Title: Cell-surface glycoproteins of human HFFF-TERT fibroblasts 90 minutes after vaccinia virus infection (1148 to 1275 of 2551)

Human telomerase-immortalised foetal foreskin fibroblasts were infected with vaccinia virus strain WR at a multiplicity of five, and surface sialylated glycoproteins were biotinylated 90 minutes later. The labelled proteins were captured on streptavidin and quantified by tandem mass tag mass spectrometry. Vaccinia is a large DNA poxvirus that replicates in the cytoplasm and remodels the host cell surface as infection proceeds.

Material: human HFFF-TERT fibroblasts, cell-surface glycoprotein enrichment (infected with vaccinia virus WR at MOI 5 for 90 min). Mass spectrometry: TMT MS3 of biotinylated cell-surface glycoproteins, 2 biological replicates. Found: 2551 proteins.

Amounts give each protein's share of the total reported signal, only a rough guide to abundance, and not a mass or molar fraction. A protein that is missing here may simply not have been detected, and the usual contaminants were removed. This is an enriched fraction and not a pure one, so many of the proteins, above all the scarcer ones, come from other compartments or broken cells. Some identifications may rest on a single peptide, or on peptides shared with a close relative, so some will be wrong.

PCDH9: 60 ppm, known location: cell membrane; CXCL12: 60 ppm, known location: secreted; LRIG2: 60 ppm, known location: cell membrane and cytoplasm; SRSF7: 60 ppm, known location: nucleus and cytoplasm; OTUB1: 60 ppm, known location: cytoplasm; RAB11B: 60 ppm, known location: recycling endosome membrane and cytoplasmic vesicle; LANCL1: 59 ppm, known location: cytoplasm and cell membrane; FLVCR1: 59 ppm, known location: cell membrane and mitochondrion; SLC4A4: 59 ppm, known location: basolateral cell membrane and cell membrane; RPS8: 59 ppm, known location: cytoplasm and membrane; ARHGEF2: 59 ppm, known location: cytoplasm and cytoskeleton; GNG12: 59 ppm, known location: cell membrane; SGCE: 59 ppm, known location: cell membrane and sarcolemma; TPP2: 58 ppm, known location: cytoplasm and nucleus; UQCRC1: 58 ppm, known location: mitochondrion; CLPTM1: 58 ppm, known location: membrane; GDPD5: 58 ppm, known location: endomembrane system and cytoplasm; DES: 58 ppm, known location: cytoplasm and myofibril; PPM1G: 58 ppm, found in 1 of 2, known location: cytoplasm and membrane; JAG2: 58 ppm, known location: membrane; ACADVL: 58 ppm, known location: mitochondrion; BOC: 57 ppm, known location: cell membrane; NEK6: 57 ppm, known location: cytoplasm and nucleus; COMT: 57 ppm, known location: cytoplasm and cell membrane; PTTG1IP: 57 ppm, known location: membrane and cytoplasm; CPPED1: 57 ppm, known location: cytoplasm; PSMD6: 57 ppm; ZNF384: 56 ppm, known location: nucleus; PFN2: 56 ppm, known location: cytoplasm and cytoskeleton.
YES1: 56 ppm, known location: cell membrane and cytoplasm; GATD3: 56 ppm, known location: mitochondrion; PCMT1: 56 ppm, known location: cytoplasm and cytosol; MTCH2: 56 ppm, known location: mitochondrion; SH3GL1: 56 ppm, known location: cytoplasm and early endosome membrane; OPG145 from Vaccinia virus: 55 ppm, found in 1 of 2, known location: virion; GNAI1: 55 ppm, known location: nucleus and cytoplasm; GLO1: 55 ppm; VAPA: 55 ppm, found in 1 of 2, known location: endoplasmic reticulum and cell membrane; RDH11: 55 ppm, known location: endoplasmic reticulum; HNRNPM: 55 ppm, known location: nucleus and nucleolus; LPP: 55 ppm, known location: nucleus and cytoplasm; CFB: 54 ppm, known location: secreted and cell surface; CELSR3: 54 ppm, known location: cell membrane; AP2M1: 54 ppm, known location: cell membrane and membrane; PPP2CB: 54 ppm, known location: cytoplasm and nucleus; TIE1: 54 ppm, known location: cell membrane; DDX19A: 54 ppm, known location: cytoplasm and nucleus; LGALS8: 54 ppm, known location: cytoplasmic vesicle and cytoplasm; SPART: 54 ppm, known location: cytoplasm and midbody; TMEM181: 53 ppm, known location: membrane; DDX55: 53 ppm, known location: nucleus and nucleoplasm; DNAJC3: 53 ppm, known location: endoplasmic reticulum; SREK1: 53 ppm, known location: nucleus; ACAA1: 53 ppm, known location: peroxisome; KIAA1549L: 53 ppm, known location: membrane; COL2A1: 53 ppm, known location: secreted and extracellular space; POF1B: 53 ppm, found in 1 of 2, known location: cell junction and tight junction; RPS11: 52 ppm, known location: cytoplasm and nucleus.
SMS: 52 ppm; TMEM165: 52 ppm, known location: Golgi; GLIPR1: 52 ppm, known location: membrane; ARHGDIA: 52 ppm, known location: cytoplasm; KIF5B: 52 ppm, known location: cytoplasm and cytoskeleton; BLMH: 51 ppm, known location: cytoplasm and cytoplasmic granule; SSB: 51 ppm, known location: nucleus; SRSF2: 51 ppm, known location: nucleus and nucleoplasm; ITCH: 51 ppm, known location: cell membrane and cytoplasm; TMEM63A: 51 ppm, known location: lysosome and early endosome membrane; NNMT: 51 ppm, found in 1 of 2, known location: cytoplasm; OPG074 from Vaccinia virus: 51 ppm, known location: membrane; COL3A1: 50 ppm, known location: secreted and extracellular space; TTC1: 50 ppm; HNRNPH1: 50 ppm, known location: nucleus and nucleoplasm; ARG1: 50 ppm, known location: cytoplasm and cytoplasmic granule; RPL23: 50 ppm, known location: cytoplasm; GGCT: 50 ppm; TPST2: 50 ppm, known location: Golgi; GBF1: 50 ppm, known location: Golgi and endoplasmic reticulum; NASP: 50 ppm, found in 1 of 2, known location: cytoplasm and nucleus; MCM6: 49 ppm, known location: nucleus and chromosome; EFTUD2: 49 ppm, known location: nucleus; HNRNPU: 49 ppm, found in 1 of 2, known location: nucleus and chromosome; LMBRD1: 49 ppm, known location: endoplasmic reticulum and lysosome; RAB14: 49 ppm, known location: recycling endosome and early endosome membrane; PTGES: 49 ppm, known location: membrane and cytoplasm; EIF3K: 49 ppm, known location: nucleus and cytoplasm; PCDHB11: 49 ppm, known location: cell membrane.
PITRM1: 48 ppm, known location: mitochondrion; SRSF4: 48 ppm, known location: nucleus; FAT3: 48 ppm, known location: membrane; CCT2: 48 ppm, known location: cytoplasm; COMP: 48 ppm, known location: secreted and extracellular space; SRGAP2: 48 ppm, known location: cell membrane and cell projection; NSDHL: 48 ppm, known location: endoplasmic reticulum and lipid droplet; B4GALT1: 48 ppm, found in 1 of 2, known location: Golgi and cell membrane; SGTA: 48 ppm, known location: cytoplasm and nucleus; RPL27A: 48 ppm, known location: cytoplasm; AZGP1: 47 ppm, found in 1 of 2, known location: secreted; ROCK1: 47 ppm, known location: cytoplasm and cytoskeleton; PRPH: 47 ppm, known location: cytoplasm and cytoskeleton; TUBA4A: 47 ppm, known location: cytoplasm and cytoskeleton; GNA11: 47 ppm, known location: cell membrane and cytoplasm; XPOT: 47 ppm, known location: nucleus and cytoplasm; ARHGAP1: 47 ppm, known location: cytoplasm; KPNA4: 47 ppm, known location: cytoplasm and nucleus; IFT172: 47 ppm, found in 1 of 2, known location: cell projection and cilium; LTBP4: 47 ppm, known location: secreted and extracellular space; CCT6A: 47 ppm, known location: cytoplasm; SMARCA2: 46 ppm, found in 1 of 2, known location: nucleus; CYBRD1: 46 ppm, known location: cell membrane and apical cell membrane; HMGN2: 46 ppm, known location: nucleus and cytoplasm; CDC42EP1: 46 ppm, known location: endomembrane system and cytoplasm; HNRNPA2B1: 46 ppm, known location: nucleus and nucleoplasm; PRDX5: 46 ppm, known location: mitochondrion and cytoplasm; ABCA7: 46 ppm, known location: cell membrane and Golgi; SRSF8: 46 ppm, known location: nucleus.
MKLN1: 46 ppm, known location: cytoplasm and cytosol; MCM7: 46 ppm, known location: nucleus and chromosome; PSMD8: 45 ppm; S100A16: 45 ppm, known location: nucleus and nucleolus; H2AX: 45 ppm, known location: nucleus and chromosome; GNB4: 45 ppm, found in 1 of 2; H2BC18: 45 ppm, known location: nucleus and chromosome; GPRC5A: 45 ppm, found in 1 of 2, known location: cell membrane and cytoplasmic vesicle membrane; SIDT2: 45 ppm, known location: lysosome and cell membrane; CAT: 45 ppm, known location: peroxisome; LRP1B: 45 ppm, known location: membrane; MTOR: 45 ppm, known location: lysosome and endoplasmic reticulum.